## Sus scrofa ADO, 2-aminoethanethiol dioxygenase

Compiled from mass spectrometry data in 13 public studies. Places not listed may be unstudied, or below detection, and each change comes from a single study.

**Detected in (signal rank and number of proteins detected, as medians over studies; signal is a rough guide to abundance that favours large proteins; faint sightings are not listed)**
skeletal muscle: rank 1400 of 3000 (1 study)
fermented sausage (Sus scrofa with Lactococcus lactis): rank 1100 of 1900 (1 study)
longissimus dorsi muscle: rank 2200 of 5100 (1 study)
granulosa cells: rank 2100 of 4300 (1 study)
pancreas: rank 3000 of 6500 (2 studies, 2800 to 3100)
heart left ventricle: rank 2300 of 3500 (1 study)
cerebral cortex: rank 2800 of 4600 (1 study)
lung: rank 2900 of 4600 (1 study)
caudate nucleus: rank 3100 of 5100 (1 study)
endometrium: rank 3400 of 5100 (1 study)
lung: rank 3700 of 6100 (1 study)
liver: rank 3600 of 5600 (1 study)
pancreatic ductal organoids: rank 4500 of 8300 (1 study)